## SFRP1 – secreted frizzled-related protein 1 in Sus scrofa

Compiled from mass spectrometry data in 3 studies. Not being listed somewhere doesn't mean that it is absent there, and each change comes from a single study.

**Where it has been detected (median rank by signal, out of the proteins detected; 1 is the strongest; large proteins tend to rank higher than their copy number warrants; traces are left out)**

pituitary gland	no. 1900 of 6400 (1 study)
artery	no. 1400 of 2100 (1 study)
left atrium	no. 2700 of 5200 (1 study)
right atrium	no. 3100 of 5200 (1 study)

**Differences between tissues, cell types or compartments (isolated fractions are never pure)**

right atrium vs right ventricle [heart tissue biopsies of pigs]: 2.9-fold higher (n=3)